== Protein S100-P (S100P) in Homo sapiens [P25815] (entries 1 to 210 of 421) ==

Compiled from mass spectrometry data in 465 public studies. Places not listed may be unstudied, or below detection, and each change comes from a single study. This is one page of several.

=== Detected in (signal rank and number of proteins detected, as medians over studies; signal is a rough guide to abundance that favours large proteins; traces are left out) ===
* Huh7 cells (Homo sapiens with Dengue virus)	#9 of 1800 (1 study)
* KM12SM cells	#24 of 6700 (1 study)
* Huh7 cells (Homo sapiens with Zika virus)	#14 of 1800 (1 study)
* bile duct	#31 of 4600 (1 study)
* skin organoid epidermis	#52 of 7100 (1 study)
* MFM223 and MDA-MB-231 cells	#60 of 6900 (1 study)
* colorectal adenoma	#55 of 5200 (2 studies, 52 to 58)
* KM12C cells	#77 of 6800 (1 study)
* pancreatic ductal adenocarcinoma xenograft (Homo sapiens with Mus musculus)	#50 of 2800 (1 study)
* gastric tumor tissue	#42 of 1500 (1 study)
* Huh7 cells (Homo sapiens with Poliovirus)	#48 of 1800 (1 study)
* alveolar type 2 epithelial cells	#58 of 2600 (1 study)
* neutrophils	#67 of 2900 (5 studies, 35 to 480)
* H441 cells	#110 of 7600 (3 studies, 26 to 370)
* AGS cells	#98 of 5300 (3 studies, 92 to 140)
* SK-BR-3 cells	#100 of 5600 (3 studies, 55 to 980)
* nasal secretions	#61 of 1400 (1 study)
* vertebra	#130 of 5700 (1 study)
* H460 cells	#120 of 4800 (2 studies, 110 to 140)
* placenta	#73 of 1600 (3 studies, 41 to 93)
* gingival crevicular fluid (Homo sapiens with microbial community)	#96 of 2500 (1 study)
* pelvis	#160 of 5400 (1 study)
* colorectal cancer organoids	#170 of 6200 (3 studies, 120 to 2200)
* HPAF-II cells	#120 of 2700 (3 studies, 28 to 300)
* rectal cancer	#140 of 4000 (1 study)
* chorionic villus	#60 of 680 (1 study)
* H1944 cells	#120 of 2700 (1 study)
* OE19 cells	#140 of 3200 (1 study)
* ocular surface	#100 of 1600 (1 study)
* Capan-2 cells	#190 of 4900 (1 study)
* epidermis of skin equivalent	#170 of 3700 (1 study)
* blood neutrophils	#190 of 3800 (9 studies, middle half 120 to 410)
* placental villi (Homo sapiens with Zika virus)	#180 of 3200 (1 study)
* placental villi	#180 of 3200 (1 study)
* pelvis bone marrow	#240 of 5500 (1 study)
* organotypic epidermis	#260 of 6700 (1 study)
* U-937 cells	#220 of 4400 (5 studies, 140 to 1100)
* C3A cells	#200 of 3400 (1 study)
* LS180 cells	#370 of 11000 (1 study)
* transplanted colon organoids	#240 of 4700 (1 study)
* prostate tumor orthograft (Homo sapiens with Mus musculus)	#200 of 3000 (1 study)
* bronchoalveolar lavage fluid (Homo sapiens with Severe acute respiratory syndrome coronavirus 2)	#97 of 720 (1 study)
* urinary bladder	#250 of 4600 (1 study)
* tear fluid	#190 of 2400 (7 studies, 71 to 1000)
* HCC1937 cells	#250 of 4100 (1 study)
* leukocytes	#120 of 880 (1 study)
* vertebra bone marrow	#330 of 5400 (1 study)
* white blood cells	#210 of 2100 (2 studies, 130 to 280)
* thrombus	#220 of 2300 (1 study)
* PSN1 cells	#450 of 8900 (1 study)
* Huh-7 Lunet cells	#250 of 2700 (1 study)
* esophagus	#370 of 5900 (2 studies, 170 to 570)
* amniotic fluid cells	#230 of 2200 (2 studies, 180 to 270)
* U1 cells (Homo sapiens with Human immunodeficiency virus 1)	#400 of 6400 (1 study)
* stratum corneum	#290 of 3500 (1 study)
* liver metastasis	#430 of 7000 (1 study)
* HT-29 cells	#430 of 6800 (5 studies, 350 to 1300)
* Huh7 cells	#450 of 6900 (11 studies, middle half 210 to 940)
* head and neck squamous cell carcinoma tumor	#520 of 9200 (1 study)
* SiHa cells	#210 of 1400 (1 study)
* NCI-H292 cells	#260 of 2000 (1 study)
* bronchoalveolar lavage fluid	#250 of 1800 (5 studies, 80 to 400)
* dental calculus (microbial community with Homo sapiens)	#55 of 90 (2 studies, 49 to 61)
* sputum	#190 of 960 (5 studies, 34 to 420)
* pancreatic ductal adenocarcinoma cells	#230 of 1400 (1 study)
* tumor interstitial fluid	#290 of 2200 (1 study)
* gastric cancer cell lines	#540 of 7500 (1 study)
* kidney stone	#130 of 400 (1 study)
* HepG2 cells	#530 of 6700 (17 studies, middle half 250 to 1100)
* placenta barrier model	#550 of 7000 (1 study)
* uterine fluid	#340 of 2400 (1 study)
* colorectal tumor	#440 of 4000 (5 studies, 150 to 720)
* RERF-LC-KJ cells	#410 of 3300 (1 study)
* chorionic villi	#250 of 1100 (2 studies, 180 to 320)
* EGI-1 cells	#570 of 5800 (1 study)
* low-density neutrophils	#420 of 3200 (1 study)
* hepatocyte-like cells	#430 of 3300 (1 study)
* LS1034 cells	#680 of 7900 (1 study)
* pancreatic cancer cells	#610 of 6300 (1 study)
* gingival crevicular fluid	#230 of 880 (1 study)
* Huh1 cells	#610 of 5900 (2 studies, 180 to 1000)
* urothelial tumor cells	#490 of 3700 (1 study)
* RT-112 cells	#410 of 2600 (2 studies, 4 to 820)
* pancreatic tumor	#590 of 5100 (4 studies, 150 to 1400)
* synovial fluid	#180 of 490 (1 study)
* honeycomb cyst airway	#500 of 3500 (1 study)
* HepAD38 cells	#570 of 4400 (1 study)
* sonicate fluid	#280 of 1000 (1 study)
* pancreatic cancer cell lines	#520 of 3500 (1 study)
* LM3 cells	#670 of 5300 (1 study)
* H4 neuroglioma cells	#550 of 3500 (1 study)
* bronchial epithelial cells (Homo sapiens with Severe acute respiratory syndrome coronavirus 2)	#700 of 5400 (1 study)
* pancreatic tumor epithelium	#550 of 3200 (1 study)
* bronchial epithelial cells (Homo sapiens with Severe acute respiratory syndrome-related coronavirus)	#730 of 5400 (1 study)
* SiHa cells (Homo sapiens with Human papillomavirus type 16)	#630 of 3900 (1 study)
* tear fluid and conjunctival cells	#340 of 1100 (1 study)
* NUGC cells	#490 of 2200 (1 study)
* colon goblet cells	#850 of 6800 (1 study)
* esophageal epithelium	#520 of 2500 (1 study)
* air-liquid interface bronchial epithelial cultures (Homo sapiens with Rhinovirus C)	#460 of 1900 (1 study)
* saliva (microbial community with Homo sapiens)	#380 of 1200 (2 studies, 94 to 660)
* saliva	#310 of 790 (9 studies, middle half 120 to 380)
* CFPAC-1 cells	#520 of 2300 (1 study)
* sweat	#330 of 920 (2 studies, 320 to 340)
* feces	#280 of 610 (1 study)
* KM12 cells	#840 of 5500 (2 studies, 600 to 1100)
* BeWo b30 cells	#740 of 4000 (1 study)
* wound fluid	#320 of 750 (1 study)
* dental plaque (microbial community with Homo sapiens)	#590 of 2500 (1 study)
* MDA-MB-415 cells	#780 of 4000 (1 study)
* stool	#240 of 370 (1 study)
* pancreatic duct-like organoids	#800 of 4200 (1 study)
* MCF10A cells	#950 of 6000 (6 studies, 67 to 4900)
* HPAC cells	#790 of 4100 (2 studies, 56 to 1500)
* surgical drain fluid	#510 of 1700 (1 study)
* oral squamous cell carcinoma tissue	#510 of 1700 (1 study)
* skull	#810 of 4200 (2 studies, 250 to 1400)
* A549-ACE2 cells (Homo sapiens with Severe acute respiratory syndrome-related coronavirus)	#940 of 5700 (1 study)
* lung tumor	#890 of 5100 (4 studies, 480 to 1600)
* A549-ACE2 cells (Homo sapiens with Severe acute respiratory syndrome coronavirus 2)	#980 of 5700 (1 study)
* lung	#950 of 5300 (6 studies, 110 to 1700)
* small airway	#720 of 2600 (1 study)
* drain fluid	#540 of 1500 (1 study)
* A549-ACE2 cells	#1100 of 5700 (1 study)
* MCF7-TR cells	#520 of 1300 (1 study)
* urine	#570 of 1500 (9 studies, middle half 380 to 820)
* vagina (microbial community with Homo sapiens)	#340 of 520 (1 study)
* bronchial epithelial cells	#900 of 3700 (3 studies, 200 to 1500)
* nasal epithelium ALI culture (Homo sapiens with Severe acute respiratory syndrome coronavirus 2)	#990 of 4300 (1 study)
* patient-derived tumoroids	#1200 of 6600 (1 study)
* OCI-AML2 cells	#1100 of 5200 (2 studies, 540 to 1700)
* MCF-7 cells	#970 of 4000 (21 studies, middle half 430 to 1400)
* colon organoids	#1100 of 4800 (2 studies, 54 to 2100)
* SKM-1 cells	#1200 of 6000 (1 study)
* ACH-3P cells	#810 of 2600 (1 study)
* DLD-1 cells	#990 of 3800 (7 studies, 310 to 1700)
* A431 cells	#1300 of 6200 (2 studies, 43 to 2500)
* urothelial tumoroids	#1000 of 3800 (1 study)
* colon	#1100 of 4400 (5 studies, 260 to 2500)
* urothelial cells (Homo sapiens with BK polyomavirus)	#1500 of 7500 (1 study)
* prostate cancer organoids	#1400 of 7100 (1 study)
* colon mucosa	#1100 of 4100 (2 studies, 960 to 1200)
* LS174T cells	#1200 of 4700 (2 studies, 610 to 1800)
* NB4 cells	#1200 of 4900 (2 studies, 640 to 1800)
* breast tumor	#1100 of 3700 (6 studies, 820 to 2700)
* HaCaT cells	#1500 of 6200 (4 studies, 1200 to 2800)
* T cells	#1200 of 4200 (2 studies, 840 to 1600)
* tonsil	#1300 of 5000 (1 study)
* intestinal epithelial cell monolayers	#1400 of 5500 (1 study)
* nasal epithelium ALI culture	#1300 of 4300 (1 study)
* SW1463 cells	#1800 of 8600 (1 study)
* urothelial cells	#1700 of 7500 (1 study)
* alveoli	#750 of 1400 (1 study)
* cerebrospinal fluid	#630 of 1000 (1 study)
* PC-3 cells	#1700 of 6900 (7 studies, 820 to 3600)
* lung adenocarcinoma cells	#1700 of 7100 (2 studies, 780 to 2600)
* gastric tumor stroma	#790 of 1500 (1 study)
* Calu-3 cells	#1800 of 7400 (2 studies, 140 to 3400)
* peripheral blood AML blasts	#1500 of 5500 (1 study)
* SNU-C5 cells (Homo sapiens with Escherichia coli)	#2000 of 9100 (1 study)
* OE33 cells	#1400 of 4600 (2 studies, 230 to 2700)
* SNU-C5 cells	#2000 of 8000 (1 study)
* trophoblast stem cells	#1600 of 5200 (2 studies, 720 to 2500)
* skull bone marrow	#1500 of 4300 (1 study)
* peripheral blood mononuclear cells	#1700 of 6300 (3 studies, 810 to 3900)
* cervical squamous cell carcinoma cells	#1800 of 6300 (1 study)
* ovarian carcinoma	#1500 of 4400 (1 study)
* nasal mucosa	#1400 of 4000 (1 study)
* A549 cells	#1900 of 6900 (16 studies, middle half 1300 to 2900)
* decidua	#1000 of 1900 (1 study)
* JSQ-3 cells	#1300 of 3300 (1 study)
* T47D cells	#1700 of 4800 (2 studies, 710 to 2700)
* Huh7 cells (Homo sapiens with Severe acute respiratory syndrome coronavirus 2)	#1900 of 5900 (2 studies, 1800 to 1900)
* 22Rv1 cells	#1800 of 5100 (6 studies, 270 to 3100)
* Huh7 cells (Homo sapiens with SARS coronavirus)	#2000 of 6500 (1 study)
* intestine	#1200 of 2200 (1 study)
* QH cells	#1500 of 3500 (1 study)
* PL-21 cells	#1900 of 5700 (1 study)
* K562 cells	#2100 of 6900 (10 studies, middle half 1700 to 2700)
* umbilical cord blood	#1200 of 2200 (1 study)
* ascending colon	#1200 of 2300 (1 study)
* intestinal organoid monolayers (Homo sapiens with microbial community)	#2100 of 6300 (1 study)
* epithelium overlying fibroblastic foci	#1300 of 2500 (1 study)
* jejunal enteroids	#2200 of 6700 (1 study)
* Calu-3 cells (Homo sapiens with Severe acute respiratory syndrome coronavirus 2)	#2300 of 7400 (3 studies, 170 to 4900)
* MDA-MB-468 cells	#2100 of 6200 (4 studies, 1300 to 3700)
* lung alveoli	#1100 of 1700 (1 study)
* monocytes	#1500 of 3000 (3 studies, 1200 to 1500)
* HL-60 cells	#2100 of 5700 (3 studies, 1300 to 2800)
* liver	#1900 of 4900 (7 studies, 1200 to 3400)
* peripheral blood leukemia cells	#2100 of 5600 (3 studies, 1200 to 3900)
* jejunal mucosa	#2300 of 6400 (1 study)
* Hs 766T cells	#1400 of 2400 (2 studies)
* THP-1 macrophages	#2200 of 5500 (3 studies, 820 to 3600)
* activated CD4+ T cells	#1700 of 3400 (1 study)
* skin	#1700 of 3400 (3 studies, 280 to 1700)
* colon submucosa/wall	#1600 of 3000 (1 study)
* fibroblastic foci	#1600 of 2700 (1 study)
* THP-1 cells	#2400 of 6100 (6 studies, 1000 to 4300)
* MCF7 and T47D cells	#2700 of 7400 (1 study)
* exocrine pancreas parenchyma	#1500 of 2500 (1 study)
* GP2d cells	#2400 of 6200 (1 study)
* SW620 cells	#2500 of 6700 (4 studies, 120 to 4000)
* BT-20 cells	#2400 of 6000 (2 studies, 360 to 4500)
* jejunal enterocytes	#2500 of 6200 (1 study)
* A549 cells (Homo sapiens with Simian adenovirus Y25 with Severe acute respiratory syndrome coronavirus 2)	#2500 of 6400 (1 study)
* Huh7 cells (Homo sapiens with MERS coronavirus)	#2600 of 6900 (1 study)
* SIG-M5 cells	#2500 of 5800 (1 study)
* HGEK-16 gingival keratinocytes (Homo sapiens with Aggregatibacter actinomycetemcomitans)	#1900 of 3300 (1 study)
* embryoid bodies	#3100 of 8900 (1 study)